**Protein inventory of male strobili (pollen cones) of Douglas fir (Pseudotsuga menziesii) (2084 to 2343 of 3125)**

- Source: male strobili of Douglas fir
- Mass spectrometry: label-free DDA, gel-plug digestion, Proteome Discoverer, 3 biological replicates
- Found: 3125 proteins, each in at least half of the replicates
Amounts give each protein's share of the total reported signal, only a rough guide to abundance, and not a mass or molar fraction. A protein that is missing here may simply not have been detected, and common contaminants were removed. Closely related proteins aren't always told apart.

- PSME_00020572-RA hydrolase, NUDIX family protein; 40 ppm
- PSME_00000131-RA ATP-dependent Clp protease ATP-binding subunit clpA homolog CD4B, chloroplastic; 40 ppm
- PSME_00048254-RA 60S ribosomal protein L32-1; 40 ppm
- PSME_00004334-RA dentin sialophosphoprotein-like isoform X4; 40 ppm
- PSME_00016590-RA pantothenate kinase 2 isoform X1; 40 ppm
- PSME_00000729-RA RNA polymerase II transcriptional coactivator KELP; 40 ppm
- PSME_00052359-RA germin-like protein subfamily 1 member 1; 40 ppm
- PSME_00011312-RA plastidic glucose transporter 4-like; 39 ppm
- PSME_00030975-RA NEDD8-activating enzyme E1 regulatory subunit-like; 39 ppm
- PSME_00056337-RA splicing factor 3B subunit 1; 39 ppm
- PSME_00008322-RA probable pectinesterase/pectinesterase inhibitor 51; 39 ppm
- PSME_00001855-RA ribonucleoprotein, chloroplast, putative; 39 ppm
- PSME_00023313-RA copper chaperone for superoxide dismutase, chloroplastic isoform X1; 39 ppm
- PSME_00005711-RA not_annotated; 39 ppm
- PSME_00002733-RA linoleate 9S-lipoxygenase 6-like; 39 ppm, detected in 2 of 3
- PSME_00024357-RA protein arginine N-methyltransferase PRMT10; 39 ppm
- PSME_00024107-RA flavoprotein; 39 ppm
- PSME_00019311-RA nicotinate phosphoribosyltransferase isoform X2; 39 ppm
- PSME_00024557-RA histone H3.3; 39 ppm
- PSME_00023723-RA 1-deoxy-D-xylulose 5-phosphate reductoisomerase, chloroplastic; 39 ppm
- PSME_00026944-RA zinc finger CCCH domain-containing protein 24; 39 ppm
- PSME_00011995-RA NAD-dependent malic enzyme 59 kDa isoform, mitochondrial; 39 ppm
- PSME_00000032-RA probable GPI-anchored adhesin-like protein PGA55 isoform X2; 38 ppm
- PSME_00034936-RA protein TRIGALACTOSYLDIACYLGLYCEROL 2, chloroplastic-like isoform X1; 38 ppm
- PSME_00014878-RA thioredoxin O1, mitochondrial-like isoform X1; 38 ppm
- PSME_00032975-RA putative quinone-oxidoreductase homolog, chloroplastic; 38 ppm
- PSME_00010984-RA enhancer of mRNA-decapping protein 4; 38 ppm
- PSME_00002123-RA DNA damage-binding protein 1; 38 ppm
- PSME_00026704-RA protein YLS2-like; 38 ppm
- PSME_00026983-RA vacuolar-sorting receptor 1-like; 38 ppm
- PSME_00001960-RA CTP synthase-like isoform X2; 38 ppm
- PSME_00013004-RA; 38 ppm
- PSME_00017330-RA pyruvate, phosphate dikinase, chloroplastic; 38 ppm
- PSME_00050468-RA germin-like protein 12-2; 38 ppm
- PSME_00028205-RA single-stranded DNA-binding protein, mitochondrial-like isoform X1; 38 ppm
- PSME_00025010-RA leucine--tRNA ligase, cytoplasmic; 38 ppm
- PSME_00039681-RA Nucleotide-diphospho-sugar transferase family protein; 38 ppm
- PSME_00004228-RA ferredoxin-dependent glutamate synthase, chloroplastic isoform X1; 38 ppm
- PSME_00010930-RA heat shock protein 70; 38 ppm
- PSME_00044018-RA RNA and export factor-binding protein 2; 38 ppm
- PSME_00047097-RA Acyl-activating enzyme 7; 38 ppm
- PSME_00026375-RA protein disulfide oxidoreductase, putative; 38 ppm
- PSME_00032204-RA serine hydroxymethyltransferase 3, chloroplastic-like; 38 ppm
- PSME_00023010-RA nuclear pore membrane glycoprotein 210; 37 ppm
- PSME_00034007-RA tetraspanin-3; 37 ppm
- PSME_00009823-RA UDP-glycosyltransferase 74F2-like; 37 ppm
- PSME_00004120-RA translocon-associated protein, beta subunit precursor, putative; 37 ppm
- PSME_00023868-RA ATPase family AAA domain-containing protein 3-B; 37 ppm, detected in 2 of 3
- PSME_00025177-RA adenine nucleotide transporter BT1, chloroplastic/mitochondrial; 37 ppm
- PSME_00011022-RA NHP2-like protein 1 isoform X2; 37 ppm
- PSME_00034630-RA signal recognition particle subunit SRP72; 37 ppm
- PSME_00015181-RA glutamate synthase 1; 37 ppm
- PSME_00001215-RA casein kinase II subunit alpha-like isoform X2; 37 ppm
- PSME_00042852-RA thymidylate kinase isoform X2; 37 ppm
- PSME_00004919-RA chaperone protein ClpB3, mitochondrial; 37 ppm
- PSME_00055567-RA ruvB-like 2; 37 ppm
- PSME_00009109-RA dynamin-related protein 3A-like; 37 ppm
- PSME_00006428-RA universal stress protein A-like protein isoform X2; 37 ppm
- PSME_00033888-RA TIM-barrel signal transduction protein isoform 2; 36 ppm
- PSME_00009260-RA; 36 ppm
- PSME_00001596-RA PERQ amino acid-rich with GYF domain-containing protein 2, putative isoform 1; 36 ppm
- PSME_00031225-RA mitochondrial aldehyde dehydrogenase family protein; 36 ppm
- PSME_00036875-RA AP-1 complex subunit gamma-2; 36 ppm
- PSME_00012870-RA Coatomer subunit beta-1; 36 ppm
- PSME_00047891-RA isopentenyl diphosphate isomerase; 36 ppm
- PSME_00008265-RA alpha carbonic anhydrase 7-like; 36 ppm
- PSME_00046737-RA aldehyde dehydrogenase family 2 member B7, mitochondrial-like; 36 ppm
- PSME_00021229-RA anthocyanidin reductase; 36 ppm
- PSME_00000844-RA tubulin alpha chain, putative; 36 ppm
- PSME_00015950-RA serine/threonine-protein kinase 16; 36 ppm
- PSME_00050594-RA gibberellin 20-oxidase, putative; 36 ppm
- PSME_00013763-RA chalcone synthase 1; 36 ppm
- PSME_00029388-RA probable aldo-keto reductase 4; 36 ppm, detected in 2 of 3
- PSME_00000217-RA rab family GTPase; 36 ppm
- PSME_00017219-RA uncharacterized GPI-anchored protein At1g61900-like; 36 ppm
- PSME_00003032-RA acyl-coenzyme A oxidase 3, peroxisomal-like isoform X1; 36 ppm
- PSME_00009637-RA glutathione S-transferase F10-like; 36 ppm
- PSME_00038375-RA receptor-like protein kinase THESEUS 1; 36 ppm
- PSME_00006060-RA nudix hydrolase 19, chloroplastic; 36 ppm
- PSME_00035785-RA PHD finger protein ALFIN-LIKE 4; 36 ppm
- PSME_00014205-RA branched-chain amino acid aminotransferase, putative; 36 ppm
- PSME_00046769-RA urease; 35 ppm
- PSME_00032049-RA NADH dehydrogenase; 35 ppm
- PSME_00005305-RA succinate dehydrogenase subunit 6, mitochondrial; 35 ppm
- PSME_00002229-RA 60S ribosomal protein L13a-4; 35 ppm
- PSME_00022417-RA protein FLX-like 1; 35 ppm, detected in 2 of 3
- PSME_00046440-RA RNA polymerase II transcriptional coactivator KIWI; 35 ppm
- PSME_00003498-RA protein MEMO1 homolog; 35 ppm
- PSME_00056852-RA trafficking protein particle complex subunit 12; 35 ppm
- PSME_00017506-RA branchpoint-bridging protein-like; 35 ppm
- PSME_00004199-RA calcium-dependent protein kinase 1-like; 35 ppm
- PSME_00019030-RA; 35 ppm
- PSME_00020464-RA phosphoglycerate kinase; 34 ppm
- PSME_00038848-RA granule-bound starch synthase 2, chloroplastic/amyloplastic; 34 ppm
- PSME_00006614-RA aldehyde dehydrogenase family 3 member H1; 34 ppm
- PSME_00010583-RA zinc-binding alcohol dehydrogenase domain-containing protein 2; 34 ppm
- PSME_00030152-RA beta-glucosidase 12-like; 34 ppm
- PSME_00018088-RA general transcription factor IIF subunit 2-like; 34 ppm
- PSME_00001852-RA apoptosis-inducing factor homolog B-like; 34 ppm
- PSME_00008309-RA fk506 binding protein, putative; 34 ppm
- PSME_00017714-RA DEAD-box ATP-dependent RNA helicase 20; 34 ppm
- PSME_00035988-RA nucleolin; 33 ppm
- PSME_00017983-RA probable xyloglucan endotransglucosylase/hydrolase protein 23; 33 ppm
- PSME_00055415-RA red chlorophyll catabolite reductase; 33 ppm
- PSME_00016490-RA; 33 ppm
- PSME_00026943-RA late embryogenesis abundant protein D-34-like; 33 ppm
- PSME_00000589-RA nuclear-pore anchor isoform X2; 33 ppm
- PSME_00016260-RA chaperone protein ClpB1; 33 ppm
- PSME_00007084-RA probable glucan 1,3-beta-glucosidase A-like; 33 ppm
- PSME_00010825-RA methylcrotonoyl-CoA carboxylase beta chain, mitochondrial; 33 ppm
- PSME_00049467-RA non-specific phospholipase C1; 33 ppm
- PSME_00048048-RA probable serine/threonine-protein kinase mps1; 33 ppm
- PSME_00037453-RA; 33 ppm
- PSME_00004064-RA UDP-D-xylose:L-fucose alpha-1,3-D-xylosyltransferase 2-like; 33 ppm
- PSME_00006706-RA acyl-coenzyme A oxidase 4, peroxisomal; 33 ppm
- PSME_00007711-RA regulator of nonsense transcripts 1 homolog; 33 ppm
- PSME_00023019-RA uninformative; 33 ppm, detected in 2 of 3
- PSME_00043898-RA L-arabinokinase; 33 ppm
- PSME_00038357-RA peroxidase 55-like; 33 ppm
- PSME_00005297-RA probable inactive purple acid phosphatase 2; 33 ppm
- PSME_00010081-RA tropinone reductase homolog; 33 ppm
- PSME_00028297-RA vacuolar protein sorting-associated protein 26B; 33 ppm
- PSME_00025310-RA LOW QUALITY PROTEIN: CLPTM1-like membrane protein cnrB; 33 ppm
- PSME_00035254-RA probable non-specific lipid-transfer protein 3; 33 ppm
- PSME_00006930-RA translation elongation factor G, putative; 33 ppm
- PSME_00013307-RA translation initiation factor IF-2, chloroplastic-like; 33 ppm
- PSME_00041823-RA monodehydroascorbate reductase; 33 ppm
- PSME_00011903-RA heat shock protein; 32 ppm
- PSME_00032667-RA histone acetyltransferase type B catalytic subunit; 32 ppm
- PSME_00021289-RA phosphoenolpyruvate carboxylase 4; 32 ppm
- PSME_00044304-RA chlorophyll a-b binding protein, chloroplastic; 32 ppm
- PSME_00038561-RA phosphoglycerate kinase; 32 ppm
- PSME_00006668-RA nuclear pore complex protein NUP155; 32 ppm
- PSME_00055770-RA leucine-rich repeat extensin-like protein 4; 32 ppm
- PSME_00034437-RA uracil phosphoribosyltransferase; 32 ppm
- PSME_00012746-RA uninformative; 32 ppm
- PSME_00050316-RA flavonol synthase/flavanone 3-hydroxylase-like; 32 ppm
- PSME_00044729-RA persulfide dioxygenase ETHE1 homolog, mitochondrial isoform X3; 32 ppm
- PSME_00016661-RA EXORDIUM like 2; 32 ppm
- PSME_00036137-RA PI-PLC X domain-containing protein At5g67130; 32 ppm
- PSME_00050511-RA eukaryotic translation initiation factor 3 subunit C; 31 ppm
- PSME_00029091-RA signal recognition particle subunit SRP68; 31 ppm
- PSME_00010498-RA glutathione S-transferase, amino-terminal domain protein; 31 ppm
- PSME_00000510-RA serine/threonine protein phosphatase 2A 59 kDa regulatory subunit B' gamma isoform-like; 31 ppm
- PSME_00014943-RA endoglucanase 3-like isoform X1; 31 ppm
- PSME_00050078-RA small heat shock protein, chloroplastic-like; 31 ppm
- PSME_00030232-RA probable aquaporin PIP2-8; 31 ppm
- PSME_00016123-RA IAA-amino acid hydrolase ILR1-like 6; 31 ppm
- PSME_00042975-RA GMP synthase; 31 ppm
- PSME_00033805-RA cyanidin-3-O-glucoside 2-O-glucuronosyltransferase; 31 ppm
- PSME_00019846-RA endoribonuclease Dicer homolog 2a-like isoform X5; 31 ppm
- PSME_00026241-RA probable receptor protein kinase TMK1; 31 ppm, detected in 2 of 3
- PSME_00039652-RA LOW QUALITY PROTEIN: transcription initiation factor IIF subunit alpha-like; 31 ppm
- PSME_00052601-RA methyl-CpG-binding domain-containing protein 11-like; 31 ppm
- PSME_00006331-RA 18.1 kDa class I heat shock protein-like; 31 ppm
- PSME_00054209-RA feruloyl CoA ortho-hydroxylase 2-like; 31 ppm
- PSME_00018022-RA protein TIC 22, chloroplastic; 31 ppm
- PSME_00029685-RA endoplasmic oxidoreductin-2-like isoform X1; 31 ppm
- PSME_00040673-RA Uncharacterized protein isoform 1; 31 ppm
- PSME_00030178-RA uridine-cytidine kinase C; 31 ppm
- PSME_00053816-RA Nucleic acid-binding, OB-fold-like protein; 31 ppm
- PSME_00016967-RA NADH dehydrogenase; 31 ppm
- PSME_00009173-RA protein TIC110, chloroplastic-like; 31 ppm
- PSME_00029503-RA tRNA (cytosine(34)-C(5))-methyltransferase; 31 ppm
- PSME_00012425-RA ubiquitin fusion degradation protein 1 homolog isoform X2; 31 ppm
- PSME_00003330-RA importin-5-like; 31 ppm
- PSME_00002092-RA heat shock protein 83-like; 31 ppm
- PSME_00034559-RA ribosomal protein S8 (chloroplast); 31 ppm
- PSME_00017292-RA 3-deoxy-manno-octulosonate cytidylyltransferase, mitochondrial-like; 31 ppm
- PSME_00049459-RA probable transcription factor PosF21; 31 ppm
- PSME_00000130-RA indole-3-glycerol phosphate synthase, chloroplastic-like; 31 ppm
- PSME_00025339-RA threonine dehydratase biosynthetic, chloroplastic-like; 31 ppm
- PSME_00004672-RA brefeldin A-inhibited guanine nucleotide-exchange protein 5 isoform X2; 31 ppm
- PSME_00039738-RA cytochrome P450 CYP736A12-like; 30 ppm
- PSME_00025154-RA mRNA turnover protein 4 homolog; 30 ppm
- PSME_00012989-RA photosystem II protein D2 (chloroplast); 30 ppm
- PSME_00027295-RA early nodulin-like protein 2; 30 ppm
- PSME_00040139-RA SEC12-like protein 1; 30 ppm
- PSME_00035192-RA GPN-loop GTPase 1 homolog isoform X2; 30 ppm
- PSME_00006062-RA 116 kDa U5 small nuclear ribonucleoprotein component; 30 ppm
- PSME_00001725-RA cystathionine beta-lyase, putative; 30 ppm
- PSME_00056090-RA uncharacterized TPR repeat-containing protein At1g05150-like isoform X1; 30 ppm
- PSME_00003039-RA probable aquaporin PIP2-2; 30 ppm
- PSME_00010325-RA probable 3-hydroxyacyl-CoA dehydrogenase F54C8.1; 30 ppm
- PSME_00034714-RA DEAD-box ATP-dependent RNA helicase 2; 30 ppm
- PSME_00023200-RA 17.6 kDa class I heat shock protein-like; 30 ppm
- PSME_00011424-RA 60S acidic ribosomal protein P1-like isoform X1; 30 ppm, detected in 2 of 3
- PSME_00017472-RA large proline-rich protein BAG6-like; 30 ppm
- PSME_00028685-RA outer envelope pore protein 16-3, chloroplastic/mitochondrial; 30 ppm
- PSME_00010917-RA soluble starch synthase 1, chloroplastic/amyloplastic; 30 ppm
- PSME_00039878-RA myelodysplasia-myeloid leukemia factor 1-interacting protein; 30 ppm
- PSME_00020763-RA novel plant SNARE 11; 30 ppm
- PSME_00016954-RA LOW QUALITY PROTEIN: probable calcium-binding protein CML49; 30 ppm
- PSME_00047761-RA Momilactone A synthase; 30 ppm
- PSME_00033866-RA Transmembrane nine 7 isoform 1; 30 ppm
- PSME_00000653-RA catalytic, putative; 30 ppm
- PSME_00017110-RA tRNA-dihydrouridine(47) synthase; 30 ppm
- PSME_00045024-RA probable aldo-keto reductase 4; 30 ppm
- PSME_00047423-RA auxin-repressed 12.5 kDa protein-like; 30 ppm
- PSME_00043263-RA protein PMR5; 30 ppm
- PSME_00028350-RA protein TIC 100; 30 ppm
- PSME_00023630-RA caffeoylshikimate esterase-like isoform X1; 30 ppm
- PSME_00005054-RA 17.1 kDa class II heat shock protein; 30 ppm
- PSME_00009554-RA protodermal factor 1-like; 29 ppm
- PSME_00001071-RA alcohol dehydrogenase 1; 29 ppm
- PSME_00007302-RA In2-1 protein; 29 ppm
- PSME_00051409-RA naringenin,2-oxoglutarate 3-dioxygenase-like; 29 ppm
- PSME_00022814-RA indole-3-glycerol phosphate synthase, chloroplastic; 29 ppm
- PSME_00047699-RA probable sarcosine oxidase; 29 ppm
- PSME_00000113-RA pyridoxal biosynthesis protein PDX2; 29 ppm
- PSME_00014796-RA ribulose bisphosphate carboxylase/oxygenase activase, chloroplastic-like isoform X1; 29 ppm, detected in 2 of 3
- PSME_00017836-RA Expansin A1, ALPHA 1.2,EXPA1; 29 ppm, detected in 2 of 3
- PSME_00000600-RA COP9 signalosome complex subunit 6a; 29 ppm
- PSME_00010236-RA probable glutathione S-transferase; 29 ppm
- PSME_00004521-RA protein DCL, chloroplastic-like; 29 ppm
- PSME_00009281-RA protein translocase subunit SecA, chloroplastic; 29 ppm
- PSME_00049307-RA desumoylating isopeptidase 1; 29 ppm
- PSME_00004180-RA probable 26S proteasome non-ATPase regulatory subunit 3; 29 ppm
- PSME_00046864-RA cell division cycle 5-like protein; 29 ppm
- PSME_00052084-RA photosystem II 22 kDa protein, chloroplastic-like; 29 ppm
- PSME_00007160-RA autophagy-related protein 3 isoform X1; 29 ppm
- PSME_00016777-RA 16.9 kDa class I heat shock protein 1-like; 29 ppm
- PSME_00002894-RA symplekin; 29 ppm
- PSME_00027585-RA peroxisomal primary amine oxidase; 28 ppm
- PSME_00005428-RA glycerophosphodiester phosphodiesterase GDPDL6; 28 ppm
- PSME_00001066-RA protein transport protein SEC23; 28 ppm
- PSME_00005380-RA lysM domain-containing GPI-anchored protein 2-like; 28 ppm
- PSME_00049328-RA peroxidase 4-like; 28 ppm
- PSME_00036384-RA DNA-directed RNA polymerases II and V subunit 8A-like; 28 ppm
- PSME_00007962-RA glycerate dehydrogenase isoform X2; 28 ppm
- PSME_00005255-RA ribulose-phosphate 3-epimerase, chloroplastic; 28 ppm
- PSME_00025239-RA protein transport protein SEC23; 28 ppm
- PSME_00028016-RA 2-alkenal reductase (NADP(+)-dependent)-like; 28 ppm
- PSME_00015945-RA beta-amylase 1, chloroplastic; 28 ppm
- PSME_00002631-RA E3 ubiquitin-protein ligase UPL3-like; 28 ppm
- PSME_00055930-RA cell division protein FtsZ homolog 2-1, chloroplastic-like isoform X3; 28 ppm
- PSME_00015518-RA heat shock 22K family protein; 28 ppm, detected in 2 of 3
- PSME_00044995-RA activator of 90 kDa heat shock protein ATPase homolog; 28 ppm
- PSME_00048140-RA peroxidase 12-like; 28 ppm
- PSME_00024970-RA calcium-dependent phosphotriesterase superfamily protein; 28 ppm
- PSME_00005934-RA cysteine--tRNA ligase, cytoplasmic isoform X2; 28 ppm
- PSME_00005803-RA chlorophyll a-b binding protein CP29.1, chloroplastic-like; 28 ppm
- PSME_00004541-RA Purple acid phosphatase precursor, putative; 28 ppm
- PSME_00025152-RA benzyl alcohol O-benzoyltransferase; 28 ppm
- PSME_00046523-RA probable protein phosphatase 2C 44; 28 ppm
- PSME_00042913-RA DPP6 N-terminal domain-like protein; 28 ppm
- PSME_00011787-RA YTH domain-containing family protein 2; 28 ppm
- PSME_00026346-RA; 28 ppm
- PSME_00027664-RA fructose-1,6-bisphosphatase, chloroplastic; 28 ppm
- PSME_00045666-RA primary amine oxidase-like; 28 ppm
- PSME_00031628-RA 60S ribosomal protein L6-like; 28 ppm
- PSME_00024264-RA 1,4-alpha-glucan-branching enzyme 1, chloroplastic/amyloplastic-like isoform X1; 28 ppm
- PSME_00029548-RA isoamylase-type starch debranching enzyme; 28 ppm
- PSME_00032151-RA probable calcium-binding protein CML50; 27 ppm
- PSME_00024729-RA LOW QUALITY PROTEIN: serine carboxypeptidase 2-like; 27 ppm
- PSME_00005016-RA pyruvate dehydrogenase (acetyl-transferring) kinase, mitochondrial; 27 ppm
- PSME_00006299-RA methylthioribose kinase; 27 ppm
- PSME_00041041-RA clavaminate synthase-like protein At3g21360; 27 ppm
- PSME_00032976-RA putative quinone-oxidoreductase homolog, chloroplastic; 27 ppm
- PSME_00005921-RA isoleucyl-tRNA synthetase family protein; 27 ppm